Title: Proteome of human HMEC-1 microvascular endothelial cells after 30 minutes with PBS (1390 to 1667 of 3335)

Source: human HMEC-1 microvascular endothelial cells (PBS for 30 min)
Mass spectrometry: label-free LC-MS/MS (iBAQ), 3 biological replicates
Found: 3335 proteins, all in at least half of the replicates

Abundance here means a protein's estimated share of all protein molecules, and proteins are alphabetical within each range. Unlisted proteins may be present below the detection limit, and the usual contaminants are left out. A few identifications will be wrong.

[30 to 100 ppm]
ABCC1 (Multidrug resistance-associated protein 1) [P33527]; ACBD3 (Golgi resident protein GCP60) [Q9H3P7]; ACOT13 (Acyl-coenzyme A thioesterase 13) [Q9NPJ3]; ACTL6A (Actin-like protein 6A) [O96019]; ACYP1 (Acylphosphatase-1) [P07311]; ADD1 (Alpha-adducin) [P35611]; ADPRS (ADP-ribosylhydrolase ARH3) [Q9NX46]; AGPS (Alkyldihydroxyacetonephosphate synthase, peroxisomal) [O00116]; AIDA (Axin interactor, dorsalization-associated protein) [Q96BJ3]; AIFM1 (Apoptosis-inducing factor 1, mitochondrial) [O95831]; AKT1S1 (Proline-rich AKT1 substrate 1) [Q96B36]; ALDH1B1 (Aldehyde dehydrogenase X, mitochondrial) [P30837]; ALDH2 (Aldehyde dehydrogenase, mitochondrial) [P05091]; ANKFY1 (Rabankyrin-5) [Q9P2R3].
ANLN (Anillin) [Q9NQW6]; AP1B1 (AP-1 complex subunit beta-1) [Q10567]; AP1G1 (AP-1 complex subunit gamma-1) [O43747]; AP2A2 (AP-2 complex subunit alpha-2) [O94973]; AP3B1 (AP-3 complex subunit beta-1) [O00203]; APEH (Acylamino-acid-releasing enzyme) [P13798]; APPL2 (DCC-interacting protein 13-beta) [Q8NEU8]; ARFIP1 (Arfaptin-1) [P53367]; ARGLU1 (Arginine and glutamate-rich protein 1) [Q9NWB6]; ATP2B4 (Plasma membrane calcium-transporting ATPase 4) [P23634]; ATP6V1E1 (V-type proton ATPase subunit E 1) [P36543]; BAG6 (Large proline-rich protein BAG6) [P46379]; BCAP29 (B-cell receptor-associated protein 29) [Q9UHQ4]; BET1 (BET1 homolog) [O15155].
BLMH (Bleomycin hydrolase) [Q13867]; BROX (BRO1 domain-containing protein BROX) [Q5VW32]; BST1 (ADP-ribosyl cyclase/cyclic ADP-ribose hydrolase 2) [Q10588]; BZW2 (eIF5-mimic protein 1) [Q9Y6E2]; CAMK2D (Calcium/calmodulin-dependent protein kinase type II subunit delta) [Q13557]; CBX1 (Chromobox protein homolog 1) [P83916]; CCAR2 (Cell cycle and apoptosis regulator protein 2) [Q8N163]; CCDC124 (Coiled-coil domain-containing protein 124) [Q96CT7]; CCDC47 (PAT complex subunit CCDC47) [Q96A33]; CCDC6 (Coiled-coil domain-containing protein 6) [Q16204]; CCN1 (CCN family member 1) [O00622]; CD151 (CD151 antigen) [P48509]; CD47 (Leukocyte surface antigen CD47) [Q08722]; CDKN1A (Cyclin-dependent kinase inhibitor 1) [P38936].
CDKN2AIPNL (CDKN2AIP N-terminal-like protein) [Q96HQ2]; CERS2 (Ceramide synthase 2) [Q96G23]; CHAC2 (Glutathione-specific gamma-glutamylcyclotransferase 2) [Q8WUX2]; CHMP2A (Charged multivesicular body protein 2a) [O43633]; CKAP5 (Cytoskeleton-associated protein 5) [Q14008]; CLPP (ATP-dependent Clp protease proteolytic subunit, mitochondrial) [Q16740]; CNPY2 (Protein canopy homolog 2) [Q9Y2B0]; CNPY3 (Protein canopy homolog 3) [Q9BT09]; CNRIP1 (CB1 cannabinoid receptor-interacting protein 1) [Q96F85]; COLGALT1 (Procollagen galactosyltransferase 1) [Q8NBJ5]; COMMD6 (COMM domain-containing protein 6) [Q7Z4G1]; COMMD8 (COMM domain-containing protein 8) [Q9NX08]; COPS7A (COP9 signalosome complex subunit 7a) [Q9UBW8]; CRTAP (Cartilage-associated protein) [O75718].
CSNK1A1 (Casein kinase I isoform alpha) [P48729]; CSPG4 (Chondroitin sulfate proteoglycan 4) [Q6UVK1]; CTBP1 (C-terminal-binding protein 1) [Q13363]; CTNNBL1 (Beta-catenin-like protein 1) [Q8WYA6]; CUL2 (Cullin-2) [Q13617]; CYFIP1 (Cytoplasmic FMR1-interacting protein 1) [Q7L576]; DAB2 (Disabled homolog 2) [P98082]; DDX21 (Nucleolar RNA helicase 2) [Q9NR30]; DECR1 (2,4-dienoyl-CoA reductase [(3E)-enoyl-CoA-producing], mitochondrial) [Q16698]; DPM1 (Dolichol-phosphate mannosyltransferase subunit 1) [O60762]; DRG2 (Developmentally-regulated GTP-binding protein 2) [P55039]; DYNC1LI1 (Cytoplasmic dynein 1 light intermediate chain 1) [Q9Y6G9]; DYNC1LI2 (Cytoplasmic dynein 1 light intermediate chain 2) [O43237]; ECE1 (Endothelin-converting enzyme 1) [P42892].
EEA1 (Early endosome antigen 1) [Q15075]; EIF2B1 (Translation initiation factor eIF2B subunit alpha) [Q14232]; EIF4E2 (Eukaryotic translation initiation factor 4E type 2) [O60573]; ELAC2 (Zinc phosphodiesterase ELAC protein 2) [Q9BQ52]; ELOVL1 (Very long chain fatty acid elongase 1) [Q9BW60]; ENG (Endoglin) [P17813]; EPHX1 (Epoxide hydrolase 1) [P07099]; ERLIN1 (Erlin-1) [O75477]; EXOSC8 (Exosome complex component RRP43) [Q96B26]; FADD (FAS-associated death domain protein) [Q13158]; FAF2 (FAS-associated factor 2) [Q96CS3]; FAM107B (Protein FAM107B) [Q9H098]; FAM120A (Constitutive coactivator of PPAR-gamma-like protein 1) [Q9NZB2]; FAM98B (Protein FAM98B) [Q52LJ0].
FDXR (NADPH:adrenodoxin oxidoreductase, mitochondrial) [P22570]; FHL1 (Four and a half LIM domains protein 1) [Q13642]; FKBP8 (Peptidyl-prolyl cis-trans isomerase FKBP8) [Q14318]; FN3KRP (Ketosamine-3-kinase) [Q9HA64]; FTO (Alpha-ketoglutarate-dependent dioxygenase FTO) [Q9C0B1]; FUBP3 (Far upstream element-binding protein 3) [Q96I24]; GALE (UDP-glucose 4-epimerase) [Q14376]; GALNT2 (Polypeptide N-acetylgalactosaminyltransferase 2) [Q10471]; GAMT (Guanidinoacetate N-methyltransferase) [Q14353]; GFUS (GDP-L-fucose synthase) [Q13630]; GGCT (Gamma-glutamylcyclotransferase) [O75223]; GLTP (Glycolipid transfer protein) [Q9NZD2]; GMPPB (Mannose-1-phosphate guanylyltransferase catalytic subunit beta) [Q9Y5P6]; GNAS (Guanine nucleotide-binding protein G(s) subunit alpha isoforms XLas) [Q5JWF2].
GNG10 (Guanine nucleotide-binding protein G(I)/G(S)/G(O) subunit gamma-10) [P50151]; GPRC5A (Retinoic acid-induced protein 3) [Q8NFJ5]; GPX4 (Phospholipid hydroperoxide glutathione peroxidase GPX4) [P36969]; GSTK1 (Glutathione S-transferase kappa 1) [Q9Y2Q3]; GSTM1/GSTM4 (Glutathione S-transferase Mu 1) [P09488]; H1-10 (Histone H1.10) [Q92522]; HACD3 (Very-long-chain (3R)-3-hydroxyacyl-CoA dehydratase 3) [Q9P035]; HAGH (Hydroxyacylglutathione hydrolase, mitochondrial) [Q16775]; HEXA (Beta-hexosaminidase subunit alpha) [P06865]; HM13 (Signal peptide peptidase) [Q8TCT9]; HNRNPUL1 (Heterogeneous nuclear ribonucleoprotein U-like protein 1) [Q9BUJ2]; IARS2 (Isoleucine--tRNA ligase, mitochondrial) [Q9NSE4]; IDH3B (Isocitrate dehydrogenase [NAD] subunit beta, mitochondrial) [O43837]; IKBIP (Inhibitor of nuclear factor kappa-B kinase-interacting protein) [Q70UQ0].
IMPA1 (Inositol monophosphatase 1) [P29218]; ISG15 (Ubiquitin-like protein ISG15) [P05161]; ISOC2 (Isochorismatase domain-containing protein 2) [Q96AB3]; ITGA2 (Integrin alpha-2) [P17301]; JPT1 (Jupiter microtubule associated homolog 1) [Q9UK76]; JPT2 (Jupiter microtubule associated homolog 2) [Q9H910]; KIF11 (Kinesin-like protein KIF11) [P52732]; KIFC1 (Kinesin-like protein KIFC1) [Q9BW19]; LAMB1 (Laminin subunit beta-1) [P07942]; LANCL1 (Glutathione S-transferase LANCL1) [O43813]; LAP3 (Cytosol aminopeptidase) [P28838]; LIMS1 (LIM and senescent cell antigen-like-containing domain protein 1) [P48059]; LMNB1 (Lamin-B1) [P20700]; LSM3 (U6 snRNA-associated Sm-like protein LSm3) [P62310].
LYPLA2 (Acyl-protein thioesterase 2) [O95372]; LYRM7 (Complex III assembly factor LYRM7) [Q5U5X0]; MAPK3 (Mitogen-activated protein kinase 3) [P27361]; MBOAT7 (Membrane-bound acylglycerophosphatidylinositol O-acyltransferase MBOAT7) [Q96N66]; MCMBP (Mini-chromosome maintenance complex-binding protein) [Q9BTE3]; MGARP (Protein MGARP) [Q8TDB4]; MGLL (Monoglyceride lipase) [Q99685]; MICOS13 (MICOS complex subunit MIC13) [Q5XKP0]; MLEC (Malectin) [Q14165]; MMGT1 (ER membrane protein complex subunit 5) [Q8N4V1]; MPDU1 (Mannose-P-dolichol utilization defect 1 protein) [O75352]; MRI1 (Methylthioribose-1-phosphate isomerase) [Q9BV20]; MRPL11 (Large ribosomal subunit protein uL11m) [Q9Y3B7]; MRPL41 (Large ribosomal subunit protein mL41) [Q8IXM3].
MRPL45 (Large ribosomal subunit protein mL45) [Q9BRJ2]; MRPL50 (Large ribosomal subunit protein mL50) [Q8N5N7]; MRPS17 (Small ribosomal subunit protein uS17m) [Q9Y2R5]; MRTO4 (mRNA turnover protein 4 homolog) [Q9UKD2]; MSH2 (DNA mismatch repair protein Msh2) [P43246]; MTCH2 (Mitochondrial carrier homolog 2) [Q9Y6C9]; MYCBP (c-Myc-binding protein) [Q99417]; MYO1B (Unconventional myosin-Ib) [O43795]; MYO6 (Unconventional myosin-VI) [Q9UM54]; NACA (Nascent polypeptide-associated complex subunit alpha, muscle-specific form) [E9PAV3]; NCAPD2 (Condensin complex subunit 1) [Q15021]; NCBP1 (Nuclear cap-binding protein subunit 1) [Q09161]; NCLN (BOS complex subunit NCLN) [Q969V3]; NDUFA6 (NADH dehydrogenase [ubiquinone] 1 alpha subcomplex subunit 6) [P56556].
NECAP2 (Adaptin ear-binding coat-associated protein 2) [Q9NVZ3]; NECTIN2 (Nectin-2) [Q92692]; NIPSNAP2 (Protein NipSnap homolog 2) [O75323]; NOP10 (H/ACA ribonucleoprotein complex subunit 3) [Q9NPE3]; NPC2 (NPC intracellular cholesterol transporter 2) [P61916]; NUDT2 (Bis(5'-nucleosyl)-tetraphosphatase [asymmetrical]) [P50583]; NUP37 (Nucleoporin Nup37) [Q8NFH4]; NUP50 (Nuclear pore complex protein Nup50) [Q9UKX7]; OPA1 (Dynamin-like GTPase OPA1, mitochondrial) [O60313]; OXSR1 (Serine/threonine-protein kinase OSR1) [O95747]; PAWR (PRKC apoptosis WT1 regulator protein) [Q96IZ0]; PDCD4 (Programmed cell death protein 4) [Q53EL6]; PEF1 (Peflin) [Q9UBV8]; PFKM (ATP-dependent 6-phosphofructokinase, muscle type) [P08237].
PGM1 (Phosphoglucomutase-1) [P36871]; PHF5A (PHD finger-like domain-containing protein 5A) [Q7RTV0]; PITPNA (Phosphatidylinositol transfer protein alpha isoform) [Q00169]; PLD3 (5'-3' exonuclease PLD3) [Q8IV08]; PLOD1 (Procollagen-lysine,2-oxoglutarate 5-dioxygenase 1) [Q02809]; PMM2 (Phosphomannomutase 2) [O15305]; PMPCA (Mitochondrial-processing peptidase subunit alpha) [Q10713]; POLR2L (DNA-directed RNA polymerases I, II, and III subunit RPABC5) [P62875]; POR (NADPH--cytochrome P450 reductase) [P16435]; PPA2 (Inorganic pyrophosphatase 2, mitochondrial) [Q9H2U2]; PPID (Peptidyl-prolyl cis-trans isomerase D) [Q08752]; PPIF (Peptidyl-prolyl cis-trans isomerase F, mitochondrial) [P30405]; PPIL1 (Peptidyl-prolyl cis-trans isomerase-like 1) [Q9Y3C6]; PPP1R18 (Phostensin) [Q6NYC8].
PPP1R8 (Nuclear inhibitor of protein phosphatase 1) [Q12972]; PPP2R1B (Serine/threonine-protein phosphatase 2A 65 kDa regulatory subunit A beta isoform) [P30154]; PPP2R5D (Serine/threonine-protein phosphatase 2A 56 kDa regulatory subunit delta isoform) [Q14738]; PPP3CA (Protein phosphatase 3 catalytic subunit alpha) [Q08209]; PPP4C (Serine/threonine-protein phosphatase 4 catalytic subunit) [P60510]; PPP5C (Serine/threonine-protein phosphatase 5) [P53041]; PRKCA (Protein kinase C alpha type) [P17252]; PRKDC (DNA-dependent protein kinase catalytic subunit) [P78527]; PRKRA (Interferon-inducible double-stranded RNA-dependent protein kinase activator A) [O75569]; PRPF31 (U4/U6 small nuclear ribonucleoprotein Prp31) [Q8WWY3]; PRPF4 (U4/U6 small nuclear ribonucleoprotein Prp4) [O43172]; PRPF40A (Pre-mRNA-processing factor 40 homolog A) [O75400]; PRPF8 (Pre-mRNA-processing-splicing factor 8) [Q6P2Q9]; PRRC1 (Protein PRRC1) [Q96M27].
PSMF1 (Proteasome inhibitor PI31 subunit) [Q92530]; PSMG3 (Proteasome assembly chaperone 3) [Q9BT73]; PTPA (Serine/threonine-protein phosphatase 2A activator) [Q15257]; PTRHD1 (Putative peptidyl-tRNA hydrolase PTRHD1) [Q6GMV3]; RAB23 (Ras-related protein Rab-23) [Q9ULC3]; RANGRF (Ran guanine nucleotide release factor) [Q9HD47]; RAP1A (Ras-related protein Rap-1A) [P62834]; RBM25 (RNA-binding protein 25) [P49756]; RBM4/RBM4B (RNA-binding protein 4) [Q9BWF3]; RBPMS (RNA-binding protein with multiple splicing) [Q93062]; RELL1 (RELT-like protein 1) [Q8IUW5]; RFC2 (Replication factor C subunit 2) [P35250]; RIDA (2-iminobutanoate/2-iminopropanoate deaminase) [P52758]; RNPS1 (RNA-binding protein with serine-rich domain 1) [Q15287].
RPL22L1 (Ribosomal protein eL22-like) [Q6P5R6]; RPRD1B (Regulation of nuclear pre-mRNA domain-containing protein 1B) [Q9NQG5]; SAMHD1 (Deoxynucleoside triphosphate triphosphohydrolase SAMHD1) [Q9Y3Z3]; SART1 (U4/U6.U5 tri-snRNP-associated protein 1) [O43290]; SCAMP1 (Secretory carrier-associated membrane protein 1) [O15126]; SCARB2 (Lysosome membrane protein 2) [Q14108]; SCCPDH (Saccharopine dehydrogenase-like oxidoreductase) [Q8NBX0]; SCFD1 (Sec1 family domain-containing protein 1) [Q8WVM8]; SDHB (Succinate dehydrogenase [ubiquinone] iron-sulfur subunit, mitochondrial) [P21912]; SEC14L2 (SEC14-like protein 2) [O76054]; SEC16A (Protein transport protein Sec16A) [O15027]; SEC23IP (SEC23-interacting protein) [Q9Y6Y8]; SEC24D (Protein transport protein Sec24D) [O94855]; SEC62 (Translocation protein SEC62) [Q99442].
SEPTIN8 (Septin-8) [Q92599]; SFXN1 (Sideroflexin-1) [Q9H9B4]; SGTB (Small glutamine-rich tetratricopeptide repeat-containing protein beta) [Q96EQ0]; SHMT1 (Serine hydroxymethyltransferase, cytosolic) [P34896]; SMU1 (WD40 repeat-containing protein SMU1) [Q2TAY7]; SNRNP200 (U5 small nuclear ribonucleoprotein 200 kDa helicase) [O75643]; SOAT1 (Sterol O-acyltransferase 1) [P35610]; SPAG7 (Sperm-associated antigen 7) [O75391]; SPATS2L (SPATS2-like protein) [Q9NUQ6]; SPC25 (Kinetochore protein Spc25) [Q9HBM1]; SPCS3 (Signal peptidase complex subunit 3) [P61009]; SPR (Sepiapterin reductase) [P35270]; SRP54 (Signal recognition particle subunit SRP54) [P61011]; SRP68 (Signal recognition particle subunit SRP68) [Q9UHB9].
STAT1 (Signal transducer and activator of transcription 1-alpha/beta) [P42224]; STAT3 (Signal transducer and activator of transcription 3) [P40763]; STAU1 (Double-stranded RNA-binding protein Staufen homolog 1) [O95793]; SUCLA2 (Succinate--CoA ligase [ADP-forming] subunit beta, mitochondrial) [Q9P2R7]; SUPT4H1 (Transcription elongation factor SPT4) [P63272]; THOP1 (Thimet oligopeptidase) [P52888]; THUMPD1 (THUMP domain-containing protein 1) [Q9NXG2]; TIMM13 (Mitochondrial import inner membrane translocase subunit Tim13) [Q9Y5L4]; TIMM44 (Mitochondrial import inner membrane translocase subunit TIM44) [O43615]; TM9SF3 (Transmembrane 9 superfamily member 3) [Q9HD45]; TMA16 (Translation machinery-associated protein 16) [Q96EY4]; TMCO1 (Calcium load-activated calcium channel) [Q9UM00]; TMED1 (Transmembrane emp24 domain-containing protein 1) [Q13445]; TMED4 (Transmembrane emp24 domain-containing protein 4) [Q7Z7H5].
TMEM205 (Transmembrane protein 205) [Q6UW68]; TMPO (Lamina-associated polypeptide 2, isoform alpha) [P42166]; TRA2A (Transformer-2 protein homolog alpha) [Q13595]; TRIM25 (E3 ubiquitin/ISG15 ligase TRIM25) [Q14258]; TRIR (Telomerase RNA component interacting RNase) [Q9BQ61]; TSFM (Elongation factor Ts, mitochondrial) [P43897]; TSR1 (Pre-rRNA-processing protein TSR1 homolog) [Q2NL82]; TTC9C (Tetratricopeptide repeat protein 9C) [Q8N5M4]; TTLL12 (Tubulin--tyrosine ligase-like protein 12) [Q14166]; TXLNA (Alpha-taxilin) [P40222]; TXNDC9 (Thioredoxin domain-containing protein 9) [O14530]; UBE2C (Ubiquitin-conjugating enzyme E2 C) [O00762]; UBQLN2 (Ubiquilin-2) [Q9UHD9]; UCHL5 (Ubiquitin carboxyl-terminal hydrolase isozyme L5) [Q9Y5K5].
USP39 (Ubiquitin carboxyl-terminal hydrolase 39) [Q53GS9]; USP7 (Ubiquitin carboxyl-terminal hydrolase 7) [Q93009]; VAMP5 (Vesicle-associated membrane protein 5) [O95183]; VBP1 (Prefoldin subunit 3) [P61758]; WASF2 (Actin-binding protein WASF2) [Q9Y6W5]; WBP2 (WW domain-binding protein 2) [Q969T9]; WDFY1 (WD repeat and FYVE domain-containing protein 1) [Q8IWB7]; WDR5 (WD repeat-containing protein 5) [P61964]; YES1 (Tyrosine-protein kinase Yes) [P07947]; ZNF207 (BUB3-interacting and GLEBS motif-containing protein ZNF207) [O43670]; ZPR1 (Zinc finger protein ZPR1) [O75312]; ZRANB2 (Zinc finger Ran-binding domain-containing protein 2) [O95218].